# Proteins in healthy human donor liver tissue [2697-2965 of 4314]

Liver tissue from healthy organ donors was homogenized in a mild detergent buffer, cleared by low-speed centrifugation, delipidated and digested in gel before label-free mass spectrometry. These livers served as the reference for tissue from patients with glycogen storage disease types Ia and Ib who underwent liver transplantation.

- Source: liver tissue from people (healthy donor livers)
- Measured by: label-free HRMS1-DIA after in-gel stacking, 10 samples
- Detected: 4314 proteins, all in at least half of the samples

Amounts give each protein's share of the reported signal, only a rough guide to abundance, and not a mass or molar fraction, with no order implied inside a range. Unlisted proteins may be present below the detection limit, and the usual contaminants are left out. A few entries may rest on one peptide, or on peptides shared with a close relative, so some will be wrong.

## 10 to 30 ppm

| Gene name | Name |
| --- | --- |
| ABCB10 | ATP-binding cassette sub-family B member 10, mitochondrial |
| ABCB6 | ATP-binding cassette sub-family B member 6 |
| ABHD11 | sn-1-specific diacylglycerol lipase ABHD11 |
| ABHD12 | Lysophosphatidylserine lipase ABHD12 |
| ACSS1 | Acetyl-coenzyme A synthetase 2-like, mitochondrial |
| ADD3 | Gamma-adducin |
| AEBP1 | Adipocyte enhancer-binding protein 1 |
| ALG8 | Dolichyl pyrophosphate Glc1Man9GlcNAc2 alpha-1,3-glucosyltransferase |
| APIP | Methylthioribulose-1-phosphate dehydratase |
| APOA2 | Apolipoprotein A-II |
| APOOL | MICOS complex subunit MIC27 |
| APPL2 | DCC-interacting protein 13-beta |
| APTX | Aprataxin |
| ARFRP1 | ADP-ribosylation factor-related protein 1 |
| ARHGEF12 | Rho guanine nucleotide exchange factor 12 |
| ARMH3 | Armadillo-like helical domain-containing protein 3 |
| ARRB1 | Beta-arrestin-1 |
| ATAD1 | Outer mitochondrial transmembrane helix translocase |
| ATE1 | Arginyl-tRNA--protein transferase 1 |
| ATG7 | Ubiquitin-like modifier-activating enzyme ATG7 |
| BAG6 | Large proline-rich protein BAG6 |
| BAIAP2 | BAR/IMD domain-containing adapter protein 2 |
| BCAM | Basal cell adhesion molecule |
| BCCIP | BRCA2 and CDKN1A-interacting protein |
| BTF3L4 | Transcription factor BTF3 homolog 4 |
| C1QB | Complement C1q subcomponent subunit B |
| C7 | Complement component C7 |
| C8B | Complement component C8 beta chain |
| CAD | Multifunctional protein CAD |
| CASP8 | Caspase-8 |
| CD36 | Platelet glycoprotein 4 |
| CDC42BPB | Serine/threonine-protein kinase MRCK beta |
| CDC5L | Cell division cycle 5-like protein |
| CDH1 | Cadherin-1 |
| CDK5 | Cyclin-dependent kinase 5 |
| CFHR2 | Complement factor H-related protein 2 |
| CFHR5 | Complement factor H-related protein 5 |
| CHAMP1 | Chromosome alignment-maintaining phosphoprotein 1 |
| CHLSN | Protein cholesin |
| CLEC3B | Tetranectin |
| CLEC4G | C-type lectin domain family 4 member G |
| CLGN | Calmegin |
| CLIP1 | CAP-Gly domain-containing linker protein 1 |
| CMTM8 | CKLF-like MARVEL transmembrane domain-containing protein 8 |
| CNBP | CCHC-type zinc finger nucleic acid binding protein |
| CNN2 | Calponin-2 |
| CNN3 | Calponin-3 |
| COL1A1 | Collagen alpha-1(I) chain |
| COL6A6 | Collagen alpha-6(VI) chain |
| COMMD2 | COMM domain-containing protein 2 |
| CPA3 | Mast cell carboxypeptidase A |
| CTSS | Cathepsin S |
| CUL4B | Cullin-4B |
| CUL5 | Cullin-5 |
| DCTN2 | Dynactin subunit 2 |
| DDX42 | ATP-dependent RNA helicase DDX42 |
| DERL2 | Derlin-2 |
| DHRS7B | Dehydrogenase/reductase SDR family member 7B |
| DHRSX | Polyprenol dehydrogenase |
| DIAPH2 | Protein diaphanous homolog 2 |
| DNAJC13 | DnaJ homolog subfamily C member 13 |
| DTX3L | E3 ubiquitin-protein ligase DTX3L |
| DYNLT3 | Dynein light chain Tctex-type 3 |
| EEFSEC | Selenocysteine-specific elongation factor |
| EFR3A | Protein EFR3 homolog A |
| EIF2B1 | Translation initiation factor eIF2B subunit alpha |
| EMC8 | ER membrane protein complex subunit 8 |
| EML1 | Echinoderm microtubule-associated protein-like 1 |
| EPB41L2 | Band 4.1-like protein 2 |
| EPB41L5 | Band 4.1-like protein 5 |
| EPS15 | Epidermal growth factor receptor substrate 15 |
| FBLN5 | Fibulin-5 |
| FEN1 | Flap endonuclease 1 |
| FMO4 | Dimethylaniline monooxygenase [N-oxide-forming] 4 |
| FUCA2 | Plasma alpha-L-fucosidase |
| GCK | Hexokinase-4 |
| GLYR1 | Cytokine-like nuclear factor N-PAC |
| GNL1 | Guanine nucleotide-binding protein-like 1 |
| GOLGB1 | Golgin subfamily B member 1 |
| GOPC | Golgi-associated PDZ and coiled-coil motif-containing protein |
| GRK2 | Beta-adrenergic receptor kinase 1 |
| GYG1 | Glycogenin-1 |
| GYG2 | Glycogenin-2 |
| GYPC | Glycophorin-C |
| HACD2 | Very-long-chain (3R)-3-hydroxyacyl-CoA dehydratase 2 |
| HAX1 | HCLS1-associated protein X-1 |
| HINT3 | Adenosine 5'-monophosphoramidase HINT3 |
| HIP1R | Huntingtin-interacting protein 1-related protein |
| HLA-DPB1 | HLA class II histocompatibility antigen, DP beta 1 chain |
| HNF4A | Hepatocyte nuclear factor 4-alpha |
| HOOK1 | Protein Hook homolog 1 |
| HSPBP1 | Hsp70-binding protein 1 |
| IER3IP1 | Immediate early response 3-interacting protein 1 |
| IFIT1 | Antiviral innate immune response effector IFIT1 |
| IGF2R | Cation-independent mannose-6-phosphate receptor |
| ILKAP | Integrin-linked kinase-associated serine/threonine phosphatase 2C |
| ITGB2 | Integrin beta-2 |
| ITSN1 | Intersectin-1 |
| KCTD21 | BTB/POZ domain-containing protein KCTD21 |
| KLC4 | Kinesin light chain 4 |
| KRT7 | Keratin, type II cytoskeletal 7 |
| LAMTOR1 | Ragulator complex protein LAMTOR1 |
| LAMTOR2 | Ragulator complex protein LAMTOR2 |
| LCN2 | Neutrophil gelatinase-associated lipocalin |
| LEMD2 | LEM domain-containing protein 2 |
| LONP2 | Lon protease homolog 2, peroxisomal |
| LPA | Apolipoprotein(a) |
| LRSAM1 | E3 ubiquitin-protein ligase LRSAM1 |
| LSR | Lipolysis-stimulated lipoprotein receptor |
| LXN | Latexin |
| MAN2B1 | Lysosomal alpha-mannosidase |
| MAP1LC3B2/MAP1LC3B/MAP1LC3A | Microtubule-associated protein 1 light chain 3 beta 2 |
| MAP1S | Microtubule-associated protein 1S |
| MAPK8 | Mitogen-activated protein kinase 8 |
| MAPRE2 | Microtubule-associated protein RP/EB family member 2 |
| MAPRE3 | Microtubule-associated protein RP/EB family member 3 |
| MAVS | Mitochondrial antiviral-signaling protein |
| MCM6 | DNA replication licensing factor MCM6 |
| MFN2 | Mitofusin-2 |
| MFSD10 | Major facilitator superfamily domain-containing protein 10 |
| MMACHC | Cyanocobalamin reductase / alkylcobalamin dealkylase |
| MMGT1 | ER membrane protein complex subunit 5 |
| MPC1 | Mitochondrial pyruvate carrier 1 |
| MRM3 | rRNA methyltransferase 3, mitochondrial |
| MRPL14 | Large ribosomal subunit protein uL14m |
| MRPL23 | Large ribosomal subunit protein uL23m |
| MRPL3 | Large ribosomal subunit protein uL3m |
| MRPL39 | Large ribosomal subunit protein mL39 |
| MRPL44 | Large ribosomal subunit protein mL44 |
| MRPS18A | Large ribosomal subunit protein mL66 |
| MRPS18B | Small ribosomal subunit protein mS40 |
| MRPS21 | Small ribosomal subunit protein bS21m |
| MRPS27 | Small ribosomal subunit protein mS27 |
| MRPS28 | Small ribosomal subunit protein bS1m |
| MRPS31 | Small ribosomal subunit protein mS31 |
| MST1 | Hepatocyte growth factor-like protein |
| MTARC1 | Mitochondrial amidoxime-reducing component 1 |
| MTMR1 | Phosphatidylinositol-3-phosphate phosphatase MTMR1 |
| MTOR | Serine/threonine-protein kinase mTOR |
| MTREX | Exosome RNA helicase MTR4 |
| MYO1F | Unconventional myosin-If |
| NAA50 | N-alpha-acetyltransferase 50 |
| NASP | Nuclear autoantigenic sperm protein |
| NCK1 | SH2/SH3 adapter protein NCK1 |
| NDUFA7 | NADH dehydrogenase [ubiquinone] 1 alpha subcomplex subunit 7 |
| NDUFS6 | NADH dehydrogenase [ubiquinone] iron-sulfur protein 6, mitochondrial |
| NEDD8 | Ubiquitin-like protein NEDD8 |
| NIPSNAP2 | Protein NipSnap homolog 2 |
| NMRAL1 | NmrA-like family domain-containing protein 1 |
| NRP1 | Neuropilin-1 |
| NTMT1 | N-terminal Xaa-Pro-Lys N-methyltransferase 1 |
| NTPCR | Cancer-related nucleoside-triphosphatase |
| NUBP2 | Cytosolic Fe-S cluster assembly factor NUBP2 |
| NUCKS1 | Nuclear ubiquitous casein and cyclin-dependent kinase substrate 1 |
| NUDCD2 | NudC domain-containing protein 2 |
| NUDT3 | Diphosphoinositol polyphosphate phosphohydrolase 1 |
| OGA | Protein O-GlcNAcase |
| OGN | Mimecan |
| OLFML1 | Olfactomedin-like protein 1 |
| ORM2 | Alpha-1-acid glycoprotein 2 |
| PALLD | Palladin |
| PALM3 | Paralemmin-3 |
| PANK4 | 4'-phosphopantetheine phosphatase |
| PAPSS1 | Bifunctional 3'-phosphoadenosine 5'-phosphosulfate synthase 1 |
| PARP9 | Protein mono-ADP-ribosyltransferase PARP9 |
| PDHX | Pyruvate dehydrogenase protein X component, mitochondrial |
| PGLYRP2 | N-acetylmuramoyl-L-alanine amidase |
| PGP | Glycerol-3-phosphate phosphatase |
| PID1 | PTB-containing, cubilin and LRP1-interacting protein |
| PKP4 | Plakophilin-4 |
| PLCD1 | 1-phosphatidylinositol 4,5-bisphosphate phosphodiesterase delta-1 |
| PLVAP | Plasmalemma vesicle-associated protein |
| POGLUT3 | Protein O-glucosyltransferase 3 |
| PPM1F | Protein phosphatase 1F |
| PPP2R5D | Serine/threonine-protein phosphatase 2A 56 kDa regulatory subunit delta isoform |
| PPP3CA | Protein phosphatase 3 catalytic subunit alpha |
| PPP6R3 | Serine/threonine-protein phosphatase 6 regulatory subunit 3 |
| PRG3 | Proteoglycan 3 |
| PRKRA | Interferon-inducible double-stranded RNA-dependent protein kinase activator A |
| PROS1 | Vitamin K-dependent protein S |
| PSME3 | Proteasome activator complex subunit 3 |
| PTCD3 | Small ribosomal subunit protein mS39 |
| PTGIS | Prostacyclin synthase |
| PTPRF | Receptor-type tyrosine-protein phosphatase F |
| PXK | PX domain-containing protein kinase-like protein |
| PXMP4 | Peroxisomal membrane protein 4 |
| PZP | Pregnancy zone protein |
| QTRT1 | Queuine tRNA-ribosyltransferase catalytic subunit 1 |
| RAB29 | Ras-related protein Rab-7L1 |
| RAB9A | Ras-related protein Rab-9A |
| RAC2 | Ras-related C3 botulinum toxin substrate 2 |
| RANBP2 | E3 SUMO-protein ligase RanBP2 |
| RBM39 | RNA-binding protein 39 |
| RDH13 | Retinol dehydrogenase 13 |
| RETN | Resistin |
| RIGI | Antiviral innate immune response receptor RIG-I |
| RNASE2 | Non-secretory ribonuclease |
| RRAGA | Ras-related GTP-binding protein A |
| RRAGC | Ras-related GTP-binding protein C |
| RRAS2 | Ras-related protein R-Ras2 |
| SARNP | SAP domain-containing ribonucleoprotein |
| SCAF4 | SR-related and CTD-associated factor 4 |
| SCO2 | Protein SCO2 homolog, mitochondrial |
| SCPEP1 | Retinoid-inducible serine carboxypeptidase |
| SCRN3 | Secernin-3 |
| SEC16B | Protein transport protein Sec16B |
| SELENOF | Selenoprotein F |
| SERPINF2 | Alpha-2-antiplasmin |
| SFT2D3 | Vesicle transport protein SFT2C |
| SFXN2 | Sideroflexin-2 |
| SIAE | Sialate O-acetylesterase |
| SLC22A7 | Solute carrier family 22 member 7 |
| SLC25A24 | Mitochondrial adenyl nucleotide antiporter SLC25A24 |
| SLC25A46 | Mitochondrial outer membrane protein SLC25A46 |
| SLC35B1 | Solute carrier family 35 member B1 |
| SLC35B2 | Adenosine 3'-phospho 5'-phosphosulfate transporter 1 |
| SLC43A3 | Equilibrative nucleobase transporter 1 |
| SLC4A1 | Band 3 anion transport protein |
| SLC66A3 | Solute carrier family 66 member 3 |
| SLK | STE20-like serine/threonine-protein kinase |
| SMARCD2 | SWI/SNF-related matrix-associated actin-dependent regulator of chromatin subfamily D member 2 |
| SMC3 | Structural maintenance of chromosomes protein 3 |
| SMU1 | WD40 repeat-containing protein SMU1 |
| SNRPF | Small nuclear ribonucleoprotein F |
| SNTB2 | Beta-2-syntrophin |
| SNX4 | Sorting nexin-4 |
| SOAT1 | Sterol O-acyltransferase 1 |
| SORBS3 | Vinexin |
| SPTLC1 | Serine palmitoyltransferase 1 |
| SRP19 | Signal recognition particle 19 kDa protein |
| SRSF9 | Serine/arginine-rich splicing factor 9 |
| STAB1 | Stabilin-1 |
| STING1 | Stimulator of interferon genes protein |
| TAPT1 | Transmembrane anterior posterior transformation protein 1 homolog |
| TATDN1 | Deoxyribonuclease TATDN1 |
| TBK1 | Serine/threonine-protein kinase TBK1 |
| TCEA3 | Transcription elongation factor A protein 3 |
| TGOLN2 | Trans-Golgi network integral membrane protein 2 |
| THOC2 | THO complex subunit 2 |
| THRSP | Thyroid hormone-inducible hepatic protein |
| THYN1 | Thymocyte nuclear protein 1 |
| TIMM29 | Mitochondrial import inner membrane translocase subunit Tim29 |
| TMBIM1 | Protein lifeguard 3 |
| TMEM126A | Transmembrane protein 126A |
| TOM1 | Target of Myb1 membrane trafficking protein |
| TOR1A | Torsin-1A |
| TOR1AIP1 | Torsin-1A-interacting protein 1 |
| TRMU | Mitochondrial tRNA-specific 2-thiouridylase 1 |
| TSG101 | Tumor susceptibility gene 101 protein |
| TSPAN6 | Tetraspanin-6 |
| TTPAL | Alpha-tocopherol transfer protein-like |
| TUBB6 | Tubulin beta-6 chain |
| TXLNA | Alpha-taxilin |
| UBAP2L | Ubiquitin-associated protein 2-like |
| UBE2L6 | Ubiquitin/ISG15-conjugating enzyme E2 L6 |
| UBR1 | E3 ubiquitin-protein ligase UBR1 |
| UNG | Uracil-DNA glycosylase |
| UQCC2 | Ubiquinol-cytochrome c reductase complex assembly factor 2 |
| USP39 | Ubiquitin carboxyl-terminal hydrolase 39 |
| VAMP8 | Vesicle-associated membrane protein 8 |
| VIPAS39 | Spermatogenesis-defective protein 39 homolog |
| VPS13C | Intermembrane lipid transfer protein VPS13C |
| VPS25 | Vacuolar protein-sorting-associated protein 25 |
| VPS36 | Vacuolar protein-sorting-associated protein 36 |
| VTI1B | Vesicle transport through interaction with t-SNAREs homolog 1B |
| WDR45B | WD repeat domain phosphoinositide-interacting protein 3 |
| YIPF5 | Protein YIPF5 |
| ZC3H15 | Zinc finger CCCH domain-containing protein 15 |
| ZYX | Zyxin |